PF3D7_1368900 (Arabinogalactan protein), Plasmodium falciparum

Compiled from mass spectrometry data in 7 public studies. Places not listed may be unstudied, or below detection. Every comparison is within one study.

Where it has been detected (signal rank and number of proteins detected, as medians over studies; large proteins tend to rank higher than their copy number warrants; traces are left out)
gametocytes | #740 of 3300 (2 studies, 700 to 780)
cultured cells (Plasmodium falciparum with Homo sapiens) | #840 of 2600 (1 study)
cultured cells | #1000 of 3800 (2 studies, 780 to 1200)
stage V gametocytes | #970 of 2300 (1 study)
asexual blood stage (Plasmodium falciparum with Homo sapiens) | #2000 of 5900 (1 study)

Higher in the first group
Plasmodium falciparum parasites in cultured human red blood cells, whole cell lysate | GID2 knockout vs wild type | 1.8x (n=5)

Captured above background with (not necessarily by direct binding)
streptavidin pull-downs from PfFBXO1-TurboID Plasmodium falciparum schizonts | PfFBXO1-TurboID with biotin vs without biotin | quantified only in biotin (n=3)